# C4B63_6g572 (Putative 5'-3' exoribonuclease A) in Trypanosoma cruzi [A0A2V2VZA6]

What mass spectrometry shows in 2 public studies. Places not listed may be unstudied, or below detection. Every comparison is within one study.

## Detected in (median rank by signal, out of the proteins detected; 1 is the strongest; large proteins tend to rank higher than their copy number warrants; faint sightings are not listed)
• cultured cells (Trypanosoma cruzi with Rattus norvegicus) | no. 880 of 3100 (1 study)
• cultured cells | no. 960 of 3200 (1 study)

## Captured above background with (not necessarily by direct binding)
• anti-GFP pull-downs from cytoplasmic lysates of Trypanosoma cruzi Dm28c epimastigotes; XRNA-GFP pull-down vs GFP alone: quantified only in XRNA bait (n=3)